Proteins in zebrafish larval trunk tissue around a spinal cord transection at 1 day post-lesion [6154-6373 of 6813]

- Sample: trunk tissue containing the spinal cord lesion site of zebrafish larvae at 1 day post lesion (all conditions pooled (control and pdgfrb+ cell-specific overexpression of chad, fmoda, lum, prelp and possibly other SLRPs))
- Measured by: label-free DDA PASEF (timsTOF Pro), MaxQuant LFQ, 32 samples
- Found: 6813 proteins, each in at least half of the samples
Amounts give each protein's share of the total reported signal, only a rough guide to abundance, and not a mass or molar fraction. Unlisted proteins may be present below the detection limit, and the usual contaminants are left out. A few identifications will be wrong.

gene	description	amount (ppm)
exosc9	Exosome complex component RRP45	5.1
CABZ01041200.1	Si:ch1073-284b18.2	5.1
mrpl18	Mitochondrial ribosomal protein L18	5.1
gemin4	Gem (nuclear organelle)-associated protein 4	5.1
usp16	Ubiquitin carboxyl-terminal hydrolase 16	5.1
kmt2ca	Lysine (K)-specific methyltransferase 2Ca	5.1
fhl3a	Four and a half LIM domains 3a	5.1
use1	Vesicle transport protein USE1	5.1
alkbh8	Alkylated DNA repair protein alkB homolog 8	5.1
hexdc	Beta-N-acetylhexosaminidase	5.1
pfkfb2a	6-phosphofructo-2-kinase	5.1
dusp23a	Dual-specificity phosphatase 23a	5.1
ints10	Integrator complex subunit 10	5.1
dab2ipb	DAB2-interacting protein b	5.1
galns	Galactosamine (N-acetyl)-6-sulfatase	5.1
si:dkey-197c15.6	Harbinger transposase-derived nuclease	5.1
tp53bp2a	Tumor protein p53-binding protein, 2a	5.1
sdk2b	Sidekick cell adhesion molecule 2a	5.1
A0A2R8QB32	Uncharacterized protein	5.1
enpp6	Choline-specific glycerophosphodiester phosphodiesterase	5.1
leng8	Leukocyte receptor cluster member 8 homolog	5
swap70a	Switching B cell complex subunit SWAP70a	5
si:dkey-33c12.4	Si:dkey-33c12.4	5
acbd6	Acyl-CoA-binding domain-containing protein 6	5
tent4b	Terminal nucleotidyltransferase 4B	5
eif3hb	Eukaryotic translation initiation factor 3 subunit H-B	5
tsen54	TSEN54 tRNA-splicing endonuclease subunit	5
ntaq1	Protein N-terminal glutamine amidohydrolase	5
bbox1	Gamma-butyrobetaine hydroxylase	5
gpam	Glycerol-3-phosphate acyltransferase 1, mitochondrial	5
aox1	Aldehyde oxidase 6	5
rhoq	Ras homolog family member Q	5
mapk10	Mitogen-activated protein kinase	5
alkbh7	AlkB homolog 7	5
ppm1la	Protein phosphatase, Mg2+/Mn2+-dependent, 1La	5
zgc:92161	Uncharacterized protein LOC447817	5
dus2	Dihydrouridine synthase 2	5
kntc1	Kinetochore-associated 1	5
mt-nd4	NADH-ubiquinone oxidoreductase chain 4	5
kif4	Kinesin family member 4	5
epb41l5	Band 4.1-like protein 5	5
homeza	Homeobox and leucine zipper encoding a	5
gpatch1	G patch domain-containing 1	5
akap12a	A kinase (PRKA) anchor protein 12a	4.9
rtfdc1	Replication termination factor 2	4.9
rb1	Retinoblastoma 1	4.9
LOC100004252	Rho GTPase-activating protein 18	4.9
sall4	Sal-like protein 1	4.9
evi5b	Rab-GAP TBC domain-containing protein	4.9
nfxl1	Nuclear transcription factor, X-box-binding-like 1	4.9
proca	Proc protein	4.9
abi3a	ABI family, member 3a	4.9
carmil1	Capping protein regulator and myosin 1 linker 1	4.9
si:ch211-188p14.2	Si:ch211-188p14.2	4.9
phldb2b	Pleckstrin homology-like domain, family B, member 2b	4.9
ints8	Integrator complex subunit 8	4.9
cyp11a1	Cholesterol side-chain cleavage enzyme, mitochondrial	4.9
bloc1s1	Biogenesis of lysosome-related organelles complex 1 subunit 1	4.9
gbgt1l3	Globoside alpha-1,3-N-acetylgalactosaminyltransferase 1,-like 3	4.9
itih5	Inter-alpha-trypsin inhibitor heavy chain 5	4.9
tusc5a	Trafficking regulator of GLUT4 (SLC2A4) 1a	4.8
fat4	Uncharacterized protein	4.8
si:ch211-252f13.5	Si:ch211-252f13.5	4.8
nipsnap1	Protein NipSnap homolog 1	4.8
cux1a	Homeobox protein cut-like	4.8
faima	Fas apoptotic inhibitory molecule a	4.8
cyp46a1.3	Cytochrome P450, family 46, subfamily A, polypeptide 1, tandem duplicate 3	4.8
dusp23b	Dual-specificity phosphatase 23b	4.8
taok1b	TAO kinase 1b	4.8
prmt2	Protein arginine methyltransferase 2	4.8
ttc1	Tetratricopeptide repeat domain 1	4.8
sarm1	NAD(+) hydrolase SARM1	4.8
trmu	Mitochondrial tRNA-specific 2-thiouridylase 1	4.8
mapkapk3	Non-specific serine/threonine protein kinase	4.8
tm9sf1	Transmembrane 9 superfamily member	4.8
LOC100536977	Chemerin	4.8
si:dkey-183c16.7	Acyl-CoA thioesterase 18	4.8
cskmt	Citrate synthase-lysine N-methyltransferase CSKMT, mitochondrial	4.8
zc3hc1	Zinc finger, C3HC-type-containing 1	4.7
toe1	Target of EGR1, exonuclease	4.7
hao2	Hydroxyacid oxidase 2 (long chain)	4.7
phf12b	PHD finger protein 12b	4.7
si:ch73-347e22.8	Si:ch73-347e22.8	4.7
cdkn2aip	CDKN2A-interacting protein	4.7
zgc:112146		4.7
septin3	Neuronal-specific septin-3	4.7
nsun5	NOP2/Sun RNA methyltransferase 5	4.7
rtn4b	Reticulon	4.7
si:dkeyp-104h9.5	Si:dkeyp-104h9.5	4.7
gtf2h2	General transcription factor IIH subunit	4.7
slc7a8b	Solute carrier family 7 member 8a	4.7
ift20	Intraflagellar transport protein 20 homolog	4.7
diabloa	Diablo homolog, mitochondrial	4.7
rab42b	RAB42, member RAS oncogene family	4.7
wdr35	WD repeat-containing protein 35	4.7
pdlim2	PDZ and LIM domain 2 (mystique)	4.7
si:dkeyp-84f3.5	Si:dkeyp-84f3.5	4.7
foxj3	Forkhead box J3	4.7
brd1b	Bromodomain-containing 1b	4.7
zgc:110366	Uncharacterized protein LOC550476 isoform 2	4.6
tbcc	Tubulin-folding cofactor C	4.6
stx5al	Syntaxin 5A,-like	4.6
hao1	Hydroxyacid oxidase (glycolate oxidase) 1	4.6
rab11fip2	RAB11 family-interacting protein 2 (class I)	4.6
crp3	Pentaxin	4.6
adam10b	Disintegrin and metalloproteinase domain-containing protein 10	4.6
mgst2	Microsomal glutathione S-transferase 2	4.6
oxnad1	Oxidoreductase NAD-binding domain-containing protein 1	4.6
LOC556590	DnaJ homolog subfamily C member 16	4.6
CABZ01044136.1	WD repeat domain 26a	4.6
mink1	Misshapen-like kinase 1	4.6
pld1b	Phospholipase	4.6
stard4	StAR-related lipid transfer (START) domain-containing 4	4.6
phf6	PHD finger protein 6	4.6
nfatc2ip	Nuclear factor of-activated T cells 2-interacting protein	4.6
cst3	Cystatin C (amyloid angiopathy and cerebral hemorrhage)	4.6
zgc:64002	Uncharacterized protein LOC393330	4.6
actr8	Actin-related protein 8	4.6
abcc2	ATP-binding cassette, sub-family C (CFTR/MRP), member 2	4.6
ctps1b	CTP synthase	4.6
max	Protein max	4.6
zgc:153240		4.6
ctsf	Cathepsin F	4.5
lyplal1	Lysophospholipase-like 1	4.5
caskb	Calcium/calmodulin-dependent serine protein kinase b	4.5
noxa1	NADPH oxidase activator 1	4.5
slc6a8	Transporter	4.5
si:ch211-154o6.3		4.5
panx1a	Pannexin	4.5
furina	Furin (paired basic amino acid cleaving enzyme) a	4.5
nme7	Nucleoside diphosphate kinase 7	4.5
pcmtd1	Protein-L-isoaspartate (D-aspartate) O-methyltransferase domain-containing 1	4.5
rbm27	RNA-binding motif protein 27	4.5
elp4	Elongator complex protein 4	4.5
march5	Membrane-associated ring finger (C3HC4) 5	4.5
emc9	ER membrane protein complex subunit 9	4.5
smg6	Telomerase-binding protein EST1A	4.5
rfk	Riboflavin kinase	4.5
hook1	Protein Hook homolog 1	4.5
BX005410.2	Aminopeptidase	4.5
vps72	Transcription factor-like 1	4.5
tmem119b	Transmembrane protein 119b	4.4
zgc:136858		4.4
ube2z	Ubiquitin-conjugating enzyme E2 Z	4.4
nudcd2	NudC domain-containing 2	4.4
pck1	Phosphoenolpyruvate carboxykinase (GTP)	4.4
nr2f6b	Nuclear receptor subfamily 2, group F, member 6b	4.4
nelfe	Negative elongation factor E	4.4
kdm5c	[Histone H3]-trimethyl-L-lysine(4) demethylase	4.4
rbpms2a	RNA-binding protein, mRNA-processing factor 2a	4.4
zgc:158404		4.4
ablim1b	Actin-binding LIM protein 1b	4.4
srrm2	cwf21 domain-containing protein	4.4
guf1	Translation factor GUF1, mitochondrial	4.4
fndc3a	Fibronectin type III domain-containing 3A	4.4
epb41l4b	Erythrocyte membrane protein band 4.1-like 4B	4.4
pdk2a	Protein-serine/threonine kinase	4.4
cacna2d3	Calcium channel, voltage-dependent, alpha2/delta subunit 3	4.4
pkdc	Protein kinase-like domain-containing	4.4
kbtbd2	Kelch repeat and BTB (POZ) domain-containing 2	4.4
snx15	Sorting nexin 15	4.4
urb2	Unhealthy ribosome biogenesis protein 2 homolog	4.3
Prorsd1	Prolyl-tRNA synthetase associated domain-containing protein 1	4.3
LOC101884754	Regulator of microtubule dynamics 2	4.3
znrd1	DNA-directed RNA polymerase subunit	4.3
nf1a	Neurofibromin 1a	4.3
mapk8a	Mitogen-activated protein kinase	4.3
ncbp3	Nuclear cap-binding protein subunit 3	4.3
ap1s1	AP complex subunit sigma	4.3
btr18	Bloodthirsty-related gene family, member 18	4.3
zgc:158222	Adenosylhomocysteinase-like 2a	4.3
rprd2b	Regulation of nuclear pre-mRNA domain-containing 2b	4.3
msh3	MutS homolog 3 (E. coli)	4.3
sntb1	Syntrophin, basic 1	4.3
gpr155a	G protein-coupled receptor 155a	4.3
rpp25l	Ribonuclease P/MRP 25 subunit-like	4.2
cmasb	N-acylneuraminate cytidylyltransferase B	4.2
tnr	Tenascin R (Restrictin, janusin)	4.2
si:ch211-284e20.8	Si:ch211-284e20.8	4.2
tlk1b	Serine/threonine-protein kinase tousled-like 1-B	4.2
ubash3ba	Ubiquitin-associated and SH3 domain-containing Ba	4.2
tsc2	TSC complex subunit 2	4.2
ncoa2	Nuclear receptor coactivator 2	4.2
hhla2b.2	HERV-H LTR-associating 2b, tandem duplicate 2	4.2
ube2r2	Ubiquitin-conjugating enzyme E2R 2	4.2
vwa9	Integrator complex subunit 14	4.2
abhd17c	Alpha/beta hydrolase domain-containing protein 17C	4.2
dscr3	VPS26 endosomal protein sorting factor C	4.2
LOC101883740	Synaptic vesicle glycoprotein 2Bb	4.2
macc1	MET transcriptional regulator MACC1	4.2
mettl3	N(6)-adenosine-methyltransferase subunit METTL3	4.2
tnfaip2a	Tumor necrosis factor, alpha-induced protein 2a	4.2
sgsh	N-sulfoglucosamine sulfohydrolase (sulfamidase)	4.2
si:ch211-89f7.1	SEC14-like lipid-binding 8	4.1
kics2	KICSTOR subunit 2	4.1
si:ch211-166g5.4		4.1
rgs19	Regulator of G protein-signaling 19	4.1
rbm14a	RNA-binding motif protein 14a	4.1
cd151	Tetraspanin	4.1
thbs3a	Thrombospondin-3a	4.1
pcdh7b	Protocadherin 7b	4.1
slc25a36a	Solute carrier family 25 member 36-A	4.1
LOC564555	MTSS I-BAR domain-containing 2b	4.1
tat	Tyrosine aminotransferase	4.1
cdc23	Cdc23 (Cell division cycle 23, yeast, homolog)	4.1
rpap3	RNA polymerase II-associated protein 3	4.1
hdhd5	Haloacid dehalogenase-like hydrolase domain-containing 5	4.1
lamc3	Laminin, gamma 3	4.1
ankzf1	Ankyrin repeat and zinc finger peptidyl tRNA hydrolase 1	4.1
prkacab	cAMP-dependent protein kinase	4.1
serping1	Serpin peptidase inhibitor, clade G (C1 inhibitor), member 1	4.1
elac1	ElaC ribonuclease Z 1	4
minpp1a	2,3-bisphosphoglycerate 3-phosphatase	4
egln1b	Egl-9 family hypoxia-inducible factor 1b	4
zgc:172295	Glycerol kinase	4
zgc:172352		4
malt1a	MALT paracaspase 2	4
jam3b	Junctional adhesion molecule 3B	4
cfap36	Cilia- and flagella-associated protein 36	4
angptl2a	Angiopoietin-like 2a	4